Oryza sativa OJ1119_A01.23-1 – Os02g0822600 protein

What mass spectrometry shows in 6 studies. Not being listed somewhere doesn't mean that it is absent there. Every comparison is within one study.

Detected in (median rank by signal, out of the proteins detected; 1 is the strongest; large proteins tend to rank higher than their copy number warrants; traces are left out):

• leaf  #460 of 7700 (4 studies, 160 to 3900)
• seedling  #390 of 4200 (1 study)
• seed  #3000 of 6000 (1 study)

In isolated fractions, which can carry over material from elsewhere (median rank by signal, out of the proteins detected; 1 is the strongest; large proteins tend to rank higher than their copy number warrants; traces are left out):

• leaf, plasma membrane  #470 of 2000 (1 study)

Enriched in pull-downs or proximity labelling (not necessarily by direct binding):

• pull-down from GPX1-overexpressing line vs wild type, in pull-downs from native extracts of 2-week-old rice seedlings: 3.4× (n=3)